Importin 8 (IPO8), Chlorocebus sabaeus

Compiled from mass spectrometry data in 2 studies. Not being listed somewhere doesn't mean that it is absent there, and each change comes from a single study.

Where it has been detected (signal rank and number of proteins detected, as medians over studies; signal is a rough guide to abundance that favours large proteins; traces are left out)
- COS-7 cells	#3300 of 7900 (1 study)
- Vero E6 cells	#3500 of 6100 (1 study)
- Vero E6 cells (Chlorocebus sabaeus with Severe acute respiratory syndrome coronavirus 2)	#3600 of 6100 (1 study)